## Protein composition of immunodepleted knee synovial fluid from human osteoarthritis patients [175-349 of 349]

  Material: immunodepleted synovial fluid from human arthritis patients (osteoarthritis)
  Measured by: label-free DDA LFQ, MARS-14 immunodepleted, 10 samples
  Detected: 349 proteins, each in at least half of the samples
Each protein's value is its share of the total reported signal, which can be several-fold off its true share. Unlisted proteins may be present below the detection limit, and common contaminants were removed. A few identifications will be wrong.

PON1 (Serum paraoxonase/arylesterase 1) [P27169]: 98 ppm, found in 9 of 10; REG1A (Lithostathine-1-alpha) [P05451]: 97 ppm; ISLR (Immunoglobulin superfamily containing leucine-rich repeat protein) [O14498]: 94 ppm; APOD (Apolipoprotein D) [P05090]: 93 ppm, found in 9 of 10; CNDP1 (Beta-Ala-His dipeptidase) [Q96KN2]: 93 ppm; HTRA1 (Serine protease HTRA1) [Q92743]: 92 ppm; CCN2 (CCN family member 2) [P29279]: 91 ppm; APOM (Apolipoprotein M) [O95445]: 90 ppm; FGL2 (Fibroleukin) [Q14314]: 89 ppm; TF (Serotransferrin) [P02787]: 88 ppm, found in 9 of 10; IGLC3/IGLC2/IGLC1/… (Immunoglobulin lambda constant 3) [P0DOY3]: 84 ppm; CALM3/CALM2/CALM1 (Calmodulin-3) [P0DP25]: 82 ppm, found in 6 of 10; A2M (Alpha-2-macroglobulin) [P01023]: 80 ppm, found in 7 of 10; MGP (Matrix Gla protein) [P08493]: 80 ppm; MCAM (Cell surface glycoprotein MUC18) [P43121]: 79 ppm; CSF1R (Macrophage colony-stimulating factor 1 receptor) [P07333]: 76 ppm; SOD1 (Superoxide dismutase [Cu-Zn]) [P00441]: 73 ppm; DCN (Decorin) [P07585]: 73 ppm; SSC5D (Soluble scavenger receptor cysteine-rich domain-containing protein SSC5D) [A1L4H1]: 72 ppm; SERPINA6 (Corticosteroid-binding globulin) [P08185]: 71 ppm.
TMSB10 (Thymosin beta-10) [P63313]: 68 ppm, found in 9 of 10; H2AC20/H2AC18 (Histone H2A type 2-C) [Q16777]: 68 ppm; TNXB (Tenascin-X) [P22105]: 67 ppm; CD55 (Complement decay-accelerating factor) [P08174]: 67 ppm; SAA4 (Serum amyloid A-4 protein) [P35542]: 66 ppm; MASP2 (Mannan-binding lectin serine protease 2) [O00187]: 65 ppm, found in 8 of 10; LCP1 (Plastin-2) [P13796]: 64 ppm; YWHAZ (14-3-3 protein zeta/delta) [P63104]: 64 ppm, found in 9 of 10; GOLM1 (Golgi membrane protein 1) [Q8NBJ4]: 63 ppm, found in 9 of 10; MMP8 (Neutrophil collagenase) [P22894]: 62 ppm, found in 9 of 10; MSN (Moesin) [P26038]: 59 ppm, found in 8 of 10; FCGR3A (Low affinity immunoglobulin gamma Fc region receptor III-A) [P08637]: 58 ppm, found in 9 of 10; F5 (Coagulation factor V) [P12259]: 58 ppm, found in 7 of 10; PRAP1 (Proline-rich acidic protein 1) [Q96NZ9]: 57 ppm; DBH (Dopamine beta-hydroxylase) [P09172]: 54 ppm, found in 9 of 10; PROCR (Endothelial protein C receptor) [Q9UNN8]: 53 ppm; H1-4/H1-1 (Histone H1.4) [P10412]: 50 ppm, found in 7 of 10; ENPP2 (Autotaxin) [Q13822]: 50 ppm, found in 9 of 10; SPARC (SPARC) [P09486]: 48 ppm, found in 9 of 10; S100A8 (Protein S100-A8) [P05109]: 47 ppm, found in 8 of 10.
POSTN (Periostin) [Q15063]: 47 ppm, found in 9 of 10; YWHAG (14-3-3 protein gamma) [P61981]: 44 ppm, found in 8 of 10; VSIG4 (V-set and immunoglobulin domain-containing protein 4) [Q9Y279]: 44 ppm; FCGBP (IgGFc-binding protein) [Q9Y6R7]: 43 ppm, found in 9 of 10; CCL14 (C-C motif chemokine 14) [Q16627]: 42 ppm, found in 6 of 10; ANPEP (Aminopeptidase N) [P15144]: 42 ppm; CCN3 (CCN family member 3) [P48745]: 41 ppm, found in 8 of 10; CTSB (Cathepsin B) [P07858]: 40 ppm, found in 7 of 10; LYVE1 (Lymphatic vessel endothelial hyaluronic acid receptor 1) [Q9Y5Y7]: 40 ppm; GUCA2A (Guanylin) [Q02747]: 39 ppm, found in 9 of 10; H2BC14/H2BC13/H2BC15/… (Histone H2B type 1-M) [Q99879]: 38 ppm, found in 9 of 10; TPI1 (Triosephosphate isomerase) [P60174]: 38 ppm, found in 9 of 10; TPM4 (Tropomyosin alpha-4 chain) [P67936]: 38 ppm, found in 9 of 10; PGK1 (Phosphoglycerate kinase 1) [P00558]: 38 ppm; UBA52/RPS27A/UBB/… (Ubiquitin-ribosomal protein eL40 fusion protein) [P62987]: 37 ppm, found in 7 of 10; COL18A1 (Collagen alpha-1(XVIII) chain) [P39060]: 36 ppm, found in 8 of 10; CHAD (Chondroadherin) [O15335]: 36 ppm; PTPRG (Receptor-type tyrosine-protein phosphatase gamma) [P23470]: 36 ppm; IGHG3 (Immunoglobulin heavy constant gamma 3) [P01860]: 36 ppm, found in 9 of 10; LTBP1 (Latent-transforming growth factor beta-binding protein 1) [Q14766]: 35 ppm, found in 9 of 10.
MYH9 (Myosin-9) [P35579]: 35 ppm, found in 6 of 10; CDH5 (Cadherin-5) [P33151]: 35 ppm, found in 9 of 10; CFHR5 (Complement factor H-related protein 5) [Q9BXR6]: 35 ppm, found in 9 of 10; THBS1 (Thrombospondin-1) [P07996]: 35 ppm, found in 9 of 10; BGN (Biglycan) [P21810]: 34 ppm, found in 8 of 10; COL11A2 (Collagen alpha-2(XI) chain) [P13942]: 33 ppm, found in 9 of 10; GP1BA (Platelet glycoprotein Ib alpha chain) [P07359]: 33 ppm, found in 9 of 10; RARRES2 (Retinoic acid receptor responder protein 2) [Q99969]: 32 ppm; IGHA1/IGHA2 (Immunoglobulin heavy constant alpha 1) [P01876]: 31 ppm, found in 8 of 10; MARCO (Macrophage receptor MARCO) [Q9UEW3]: 30 ppm, found in 9 of 10; FCGR2A (Low affinity immunoglobulin gamma Fc region receptor II-a) [P12318]: 30 ppm, found in 8 of 10; APOF (Apolipoprotein F) [Q13790]: 30 ppm, found in 6 of 10; COL6A1 (Collagen alpha-1(VI) chain) [P12109]: 29 ppm; TAF1A (TATA box-binding protein-associated factor RNA polymerase I subunit A) [Q15573]: 29 ppm, found in 7 of 10; PFN1 (Profilin-1) [P07737]: 29 ppm, found in 8 of 10; PEBP1 (Phosphatidylethanolamine-binding protein 1) [P30086]: 29 ppm, found in 7 of 10; SLPI (Antileukoproteinase) [P03973]: 29 ppm; ENO1 (Alpha-enolase) [P06733]: 29 ppm, found in 9 of 10; PGAM1/PGAM4 (Phosphoglycerate mutase 1) [P18669]: 27 ppm, found in 8 of 10; AXL (Tyrosine-protein kinase receptor UFO) [P30530]: 25 ppm, found in 9 of 10.
GLIPR2 (Golgi-associated plant pathogenesis-related protein 1) [Q9H4G4]: 25 ppm, found in 9 of 10; GRN (Progranulin) [P28799]: 25 ppm, found in 8 of 10; ALCAM (CD166 antigen) [Q13740]: 25 ppm, found in 9 of 10; SIRPA/SIRPB1 (Tyrosine-protein phosphatase non-receptor type substrate 1) [P78324]: 24 ppm, found in 7 of 10; BST1 (ADP-ribosyl cyclase/cyclic ADP-ribose hydrolase 2) [Q10588]: 24 ppm, found in 8 of 10; APOA1 (Apolipoprotein A-I) [P02647]: 24 ppm, found in 8 of 10; F13A1 (Coagulation factor XIII A chain) [P00488]: 24 ppm, found in 8 of 10; PTPRJ (Receptor-type tyrosine-protein phosphatase eta) [Q12913]: 24 ppm, found in 7 of 10; JCHAIN (Immunoglobulin J chain) [P01591]: 24 ppm, found in 7 of 10; SERPINA10 (Protein Z-dependent protease inhibitor) [Q9UK55]: 24 ppm, found in 9 of 10; ITGBL1 (Integrin beta-like protein 1) [O95965]: 24 ppm; NUMA1 (Nuclear mitotic apparatus protein 1) [Q14980]: 23 ppm, found in 5 of 10; MMRN1 (Multimerin-1) [Q13201]: 23 ppm, found in 7 of 10; PEPD (Xaa-Pro dipeptidase) [P12955]: 23 ppm, found in 8 of 10; NRP1 (Neuropilin-1) [O14786]: 22 ppm, found in 9 of 10; CADM1 (Cell adhesion molecule 1) [Q9BY67]: 22 ppm, found in 6 of 10; YWHAH (14-3-3 protein eta) [Q04917]: 22 ppm, found in 7 of 10; FMOD (Fibromodulin) [Q06828]: 21 ppm, found in 8 of 10; LTBP2 (Latent-transforming growth factor beta-binding protein 2) [Q14767]: 21 ppm, found in 9 of 10; CAPN1 (Calpain-1 catalytic subunit) [P07384]: 21 ppm, found in 6 of 10.
LEAP2 (Liver-expressed antimicrobial peptide 2) [Q969E1]: 20 ppm, found in 6 of 10; CD93 (Complement component C1q receptor) [Q9NPY3]: 20 ppm, found in 7 of 10; ANXA2 (Annexin A2) [P07355]: 20 ppm, found in 7 of 10; DAG1 (Dystroglycan 1) [Q14118]: 20 ppm, found in 8 of 10; FGFR1 (Fibroblast growth factor receptor 1) [P11362]: 20 ppm, found in 8 of 10; FBN1 (Fibrillin-1) [P35555]: 19 ppm, found in 6 of 10; H1-5 (Histone H1.5) [P16401]: 19 ppm, found in 5 of 10; CAT (Catalase) [P04040]: 19 ppm, found in 8 of 10; HSPA5 (Endoplasmic reticulum chaperone BiP) [P11021]: 18 ppm, found in 7 of 10; SLURP1 (Secreted Ly-6/uPAR-related protein 1) [P55000]: 18 ppm, found in 9 of 10; NPC2 (NPC intracellular cholesterol transporter 2) [P61916]: 18 ppm, found in 6 of 10; COL5A2 (Collagen alpha-2(V) chain) [P05997]: 18 ppm, found in 8 of 10; APOL1 (Apolipoprotein L1) [O14791]: 18 ppm, found in 5 of 10; MMP1 (Interstitial collagenase) [P03956]: 18 ppm, found in 8 of 10; CHI3L2 (Chitinase-3-like protein 2) [Q15782]: 17 ppm, found in 7 of 10; MRC2 (C-type mannose receptor 2) [Q9UBG0]: 17 ppm, found in 9 of 10; CSPG4 (Chondroitin sulfate proteoglycan 4) [Q6UVK1]: 17 ppm, found in 7 of 10; NUCB1 (Nucleobindin-1) [Q02818]: 17 ppm, found in 8 of 10; FGFBP2 (Fibroblast growth factor-binding protein 2) [Q9BYJ0]: 16 ppm, found in 6 of 10; PROC (Vitamin K-dependent protein C) [P04070]: 15 ppm, found in 6 of 10.
NID2 (Nidogen-2) [Q14112]: 15 ppm, found in 7 of 10; SH3BGRL3 (SH3 domain-binding glutamic acid-rich-like protein 3) [Q9H299]: 15 ppm, found in 7 of 10; H3C15 (Histone H3.2) [Q71DI3]: 15 ppm, found in 8 of 10; LTBP4 (Latent-transforming growth factor beta-binding protein 4) [Q8N2S1]: 14 ppm, found in 8 of 10; ROBO4 (Roundabout homolog 4) [Q8WZ75]: 14 ppm, found in 7 of 10; TAGLN2 (Transgelin-2) [P37802]: 14 ppm, found in 7 of 10; ANXA1 (Annexin A1) [P04083]: 14 ppm, found in 7 of 10; COL4A2 (Collagen alpha-2(IV) chain) [P08572]: 14 ppm, found in 7 of 10; GGH (Gamma-glutamyl hydrolase) [Q92820]: 14 ppm, found in 9 of 10; GPLD1 (Phosphatidylinositol-glycan-specific phospholipase D) [P80108]: 13 ppm, found in 6 of 10; CST6 (Cystatin-M) [Q15828]: 13 ppm, found in 6 of 10; IGKC (Immunoglobulin kappa constant) [P01834]: 13 ppm, found in 7 of 10; HAPLN3 (Hyaluronan and proteoglycan link protein 3) [Q96S86]: 13 ppm, found in 8 of 10; NCAM1 (Neural cell adhesion molecule 1) [P13591]: 13 ppm, found in 7 of 10; GSS (Glutathione synthetase) [P48637]: 12 ppm, found in 6 of 10; ICAM1 (Intercellular adhesion molecule 1) [P05362]: 12 ppm, found in 5 of 10; PTMA (Prothymosin alpha) [P06454]: 12 ppm, found in 8 of 10; FBLN2 (Fibulin-2) [P98095]: 11 ppm, found in 6 of 10; ACTG1 (Actin, cytoplasmic 2) [P63261]: 11 ppm, found in 8 of 10; MYOC (Myocilin) [Q99972]: 11 ppm, found in 5 of 10.
IGHG1 (Immunoglobulin heavy constant gamma 1) [P01857]: 11 ppm, found in 5 of 10; AXDND1 (Axonemal dynein light chain domain-containing protein 1) [Q5T1B0]: 11 ppm, found in 5 of 10; PIKFYVE (1-phosphatidylinositol 3-phosphate 5-kinase) [Q9Y2I7]: 9.9 ppm, found in 5 of 10; LAMP2 (Lysosome-associated membrane glycoprotein 2) [P13473]: 9.9 ppm, found in 7 of 10; NBL1 (Neuroblastoma suppressor of tumorigenicity 1) [P41271]: 9.7 ppm, found in 6 of 10; VNN1 (Pantetheinase) [O95497]: 9.7 ppm, found in 6 of 10; PLTP (Phospholipid transfer protein) [P55058]: 9.3 ppm, found in 6 of 10; CHRDL2 (Chordin-like protein 2) [Q6WN34]: 9.1 ppm, found in 5 of 10; ADIPOQ (Adiponectin) [Q15848]: 9 ppm, found in 5 of 10; ADAMTSL4 (ADAMTS-like protein 4) [Q6UY14]: 9 ppm, found in 8 of 10; OGN (Mimecan) [P20774]: 8.9 ppm, found in 6 of 10; FOLR2 (Folate receptor beta) [P14207]: 8.8 ppm, found in 6 of 10; OLFM1 (Noelin) [Q99784]: 8.4 ppm, found in 6 of 10; CCDC80 (Coiled-coil domain-containing protein 80) [Q76M96]: 8.2 ppm, found in 5 of 10; OAF (Out at first protein homolog) [Q86UD1]: 8.1 ppm, found in 6 of 10; HLA-A (HLA class I histocompatibility antigen, A alpha chain) [P04439]: 7.9 ppm, found in 5 of 10; FABP5 (Fatty acid-binding protein 5) [Q01469]: 7.3 ppm, found in 6 of 10; HSPA1B/HSPA1A (Heat shock 70 kDa protein 1B) [P0DMV9]: 7.1 ppm, found in 6 of 10; PLXDC2 (Plexin domain-containing protein 2) [Q6UX71]: 6.8 ppm, found in 5 of 10; FTL (Ferritin light chain) [P02792]: 6.8 ppm, found in 5 of 10.
TTN (Titin) [Q8WZ42]: 6.6 ppm, found in 5 of 10; LMNA (Prelamin-A/C) [P02545]: 6.6 ppm, found in 7 of 10; VWF (von Willebrand factor) [P04275]: 6.5 ppm, found in 6 of 10; GDI2 (Rab GDP dissociation inhibitor beta) [P50395]: 6.3 ppm, found in 6 of 10; FOLR3 (Folate receptor gamma) [P41439]: 6 ppm, found in 7 of 10; CNTN1 (Contactin-1) [Q12860]: 5.7 ppm, found in 7 of 10; COL15A1 (Collagen alpha-1(XV) chain) [P39059]: 5.5 ppm, found in 5 of 10; HSPA8 (Heat shock cognate 71 kDa protein) [P11142]: 5.2 ppm, found in 5 of 10; SUSD5 (Sushi domain-containing protein 5) [O60279]: 5.1 ppm, found in 5 of 10; TWSG1 (Twisted gastrulation protein homolog 1) [Q9GZX9]: 4.6 ppm, found in 6 of 10; TIMD4 (T-cell immunoglobulin and mucin domain-containing protein 4) [Q96H15]: 3.7 ppm, found in 5 of 10; ICAM2 (Intercellular adhesion molecule 2) [P13598]: 3 ppm, found in 5 of 10; HP (Haptoglobin) [P00738]: 2.4 ppm, found in 5 of 10; PDIA3 (Protein disulfide-isomerase A3) [P30101]: 2.3 ppm, found in 5 of 10; LTF (Lactotransferrin) [P02788]: 1.5 ppm, found in 5 of 10.